## Tensin 3 (TNS3) in Bos taurus

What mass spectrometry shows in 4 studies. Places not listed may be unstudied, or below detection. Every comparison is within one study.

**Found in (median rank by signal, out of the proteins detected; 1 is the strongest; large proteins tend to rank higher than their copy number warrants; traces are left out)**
- kidney; no. 1500 of 5200 (1 study)
- testis; no. 1500 of 4400 (1 study)
- arcuate nucleus; no. 1800 of 4300 (1 study)
- anterior pituitary; no. 2400 of 3800 (1 study)